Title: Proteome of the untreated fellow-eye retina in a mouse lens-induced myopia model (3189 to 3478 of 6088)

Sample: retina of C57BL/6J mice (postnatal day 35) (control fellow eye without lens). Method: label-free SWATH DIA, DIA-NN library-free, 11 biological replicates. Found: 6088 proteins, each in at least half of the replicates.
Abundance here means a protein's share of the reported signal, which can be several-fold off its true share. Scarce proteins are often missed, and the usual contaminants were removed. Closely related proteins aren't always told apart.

Dmtn: 25 ppm; Ube4b: 25 ppm; Grsf1: 25 ppm; Exoc3: 25 ppm; Gsn: 25 ppm; Rax: 25 ppm; Yars2: 25 ppm; Gabbr2: 25 ppm; Wasf1: 25 ppm; Dhx36: 25 ppm; Ppt1: 25 ppm; Mtmr2: 25 ppm; Mcmbp: 25 ppm; Kifc1: 25 ppm; Rabep1: 25 ppm; Fam98a: 25 ppm; Letmd1: 25 ppm; Armt1: 25 ppm; Trappc2l: 25 ppm; Spart: 25 ppm; Maip1: 25 ppm; Nop10: 25 ppm; Armc6: 25 ppm; Hspa13: 25 ppm; Ssbp2: 25 ppm; Ppox: 25 ppm; Ube2h: 25 ppm; Hspbp1: 25 ppm.
Stom: 25 ppm; Pcid2: 25 ppm; Tmem263: 25 ppm; Flnb: 25 ppm; Tomm34: 25 ppm; Ndufaf5: 25 ppm; Gng3: 25 ppm; Ank1: 25 ppm; Syne2: 25 ppm; Sik3: 25 ppm; Zbtb4: 25 ppm; Plcb1: 25 ppm; Fsd1l: 25 ppm; Rrp1: 25 ppm; Sec63: 25 ppm; Golga2: 25 ppm; Rsbn1: 25 ppm; Hspg2: 25 ppm; Kpna3: 25 ppm; Tmod3: 25 ppm; Nufip2: 25 ppm; Dctn6: 25 ppm; Ggct: 25 ppm; Ccnk: 24 ppm; Stk35: 24 ppm; Plscr3: 24 ppm; Bscl2: 24 ppm; Man2c1: 24 ppm.
Ubac2: 24 ppm; Srek1: 24 ppm; Rbpms: 24 ppm; Mvk: 24 ppm; Prrc1: 24 ppm; Magi2: 24 ppm; Rps6ka3: 24 ppm; Skic2: 24 ppm; Tnks1bp1: 24 ppm; Meak7: 24 ppm; Vtn: 24 ppm; Mras: 24 ppm; Tbpl1: 24 ppm; Rims1: 24 ppm; Lactb2: 24 ppm; Tpm3: 24 ppm; Mon2: 24 ppm; Fgf1: 24 ppm; Ubqln1: 24 ppm; Sphkap: 24 ppm; Lig3: 24 ppm; Ptgr3: 24 ppm; Rabl3: 24 ppm; Vac14: 24 ppm; Lrrc8a: 24 ppm; Ube2a: 24 ppm; Tnik: 24 ppm; Ralbp1: 24 ppm.
Pno1: 24 ppm; Dnajc19: 24 ppm; Akap8: 24 ppm; Tp53bp1: 24 ppm; Adss2: 24 ppm; Ppp4r3a: 24 ppm; Dimt1: 24 ppm; Pdzd8: 24 ppm; Sec16a: 24 ppm; Golt1b: 24 ppm; Nqo2: 24 ppm; Atox1: 24 ppm; Rpp30: 24 ppm; Bdh2: 24 ppm; Exosc1: 24 ppm; Osbpl8: 24 ppm; Smap: 24 ppm; Cox5b: 24 ppm; Tub: 24 ppm; Clip1: 24 ppm; Cxxc5: 24 ppm; Slc7a8: 24 ppm; Trmt112: 24 ppm; Sec23b: 24 ppm; Dlg3: 24 ppm; Faah: 24 ppm; G6pc3: 24 ppm; Atcay: 24 ppm.
Phyhip: 24 ppm; Oscp1: 24 ppm; Pkn2: 24 ppm; Dym: 24 ppm; Rtn4rl2: 24 ppm; Vti1b: 24 ppm; Mtmr7: 24 ppm; Itfg1: 24 ppm; Ttc8: 24 ppm; Ppp2r5a: 24 ppm; Trappc10: 24 ppm; Pacs2: 24 ppm; Syn3: 24 ppm; Carhsp1: 24 ppm; Fam234a: 24 ppm; Nsdhl: 24 ppm; Cplx3: 24 ppm; Rmdn1: 24 ppm; Ylpm1: 24 ppm; Mob2: 24 ppm; Pomgnt2: 24 ppm; B9d2: 24 ppm; Acads: 24 ppm; Clpx: 24 ppm; Gpr180: 24 ppm; Ctc1: 24 ppm; Stx16: 24 ppm; Znf143: 24 ppm.
Ncor1: 24 ppm; Abcf3: 24 ppm; Chd2: 24 ppm; Ppp2r5b: 24 ppm; Aldh1a7: 24 ppm; Exoc2: 24 ppm; Pak1: 24 ppm; Mrpl4: 24 ppm; Gcdh: 24 ppm; Entpd5: 24 ppm; Raver1: 24 ppm; Pter: 24 ppm; Itch: 24 ppm; Ipo11: 23 ppm; Cep76: 23 ppm; Dmap1: 23 ppm; Usp4: 23 ppm; Ube4a: 23 ppm; Pclo: 23 ppm; L1cam: 23 ppm; Hexim1: 23 ppm; Ocrl: 23 ppm; Nelfcd: 23 ppm; Fbxo6: 23 ppm; Ccdc22: 23 ppm; Nectin2: 23 ppm; Arhgef17: 23 ppm; Copz1: 23 ppm.
Rpf2: 23 ppm; Mmgt1: 23 ppm; Rab2b: 23 ppm; Usp19: 23 ppm; Hspb1: 23 ppm; Rapgef4: 23 ppm; Mindy1: 23 ppm; Wdr89: 23 ppm; Pym1: 23 ppm; Dab2ip: 23 ppm; Ssr3: 23 ppm; Dglucy: 23 ppm; Itm2b: 23 ppm; Ca5b: 23 ppm; Dnal1: 23 ppm; Atp13a1: 23 ppm; Morf4l1: 23 ppm; Fnbp1l: 23 ppm; Cog5: 23 ppm; Fbxl20: 23 ppm; Trappc11: 23 ppm; Rnf121: 23 ppm; Ap3m1: 23 ppm; Klhl18: 23 ppm; Otud7b: 23 ppm; Phf24: 23 ppm; Mcrip1: 23 ppm; Gba1: 23 ppm.
Atad2: 23 ppm; IntS13: 23 ppm; Pigu: 23 ppm; Adissp: 23 ppm; Prkar1b: 23 ppm; Kif1b: 23 ppm; Birc6: 23 ppm; Arid2: 23 ppm; Yaf2: 23 ppm; Plcd1: 23 ppm; Agps: 23 ppm; Grm6: 23 ppm; Sult4a1: 23 ppm; Spon1: 23 ppm; Rp1: 23 ppm; Farp1: 23 ppm; Pxk: 23 ppm; Gtpbp2: 23 ppm; Minpp1: 23 ppm; Bccip: 23 ppm; Mrps23: 23 ppm; Acsf2: 23 ppm; Cox6a1: 23 ppm; Klhl9: 23 ppm; Cwc27: 23 ppm; Cog4: 23 ppm; Adar: 23 ppm; Rdh5: 23 ppm.
Ppp1r10: 23 ppm; Ogfr: 23 ppm; Ubp1: 23 ppm; Tomm20: 23 ppm; Slc25a44: 23 ppm; Katnal1: 23 ppm; Stx6: 23 ppm; Ecsit: 23 ppm; Adgrl3: 23 ppm; Akt1: 23 ppm; Wdr44: 23 ppm; Rbmx2: 23 ppm; Clstn1: 23 ppm; Trip12: 23 ppm; Snrpb2: 23 ppm; Erap1: 23 ppm; Map2k7: 23 ppm; Nipbl: 23 ppm; Adgrb3: 23 ppm; Nxn: 23 ppm; Hectd1: 22 ppm; Cyria: 22 ppm; Tdrkh: 22 ppm; Oxa1l: 22 ppm; Omg: 22 ppm; Tbc1d10b: 22 ppm; Abcd4: 22 ppm; Sh2d5: 22 ppm.
Cacng3: 22 ppm; Rabgef1: 22 ppm; Rgs8: 22 ppm; Myo1c: 22 ppm; Fam133b: 22 ppm; Stim1: 22 ppm; Ipo4: 22 ppm; Cnot11: 22 ppm; Mid1: 22 ppm; Bckdha: 22 ppm; Znf638: 22 ppm; Thnsl1: 22 ppm; Lamtor1: 22 ppm; Odr4: 22 ppm; Dcaf1: 22 ppm; Lemd3: 22 ppm; Ca8: 22 ppm; Trio: 22 ppm; Akap12: 22 ppm; Dhx29: 22 ppm; Wdr20: 22 ppm; Syf2: 22 ppm; Arhgap26: 22 ppm; Prkab1: 22 ppm; Ufsp2: 22 ppm; Hikeshi: 22 ppm; Sbf1: 22 ppm; Ankib1: 22 ppm.
Nup37: 22 ppm; Folh1: 22 ppm; Prmt8: 22 ppm; Mxra7: 22 ppm; Zdhhc2: 22 ppm; Rims2: 22 ppm; Rab11fip5: 22 ppm; Rora: 22 ppm; Grk2: 22 ppm; Als2: 22 ppm.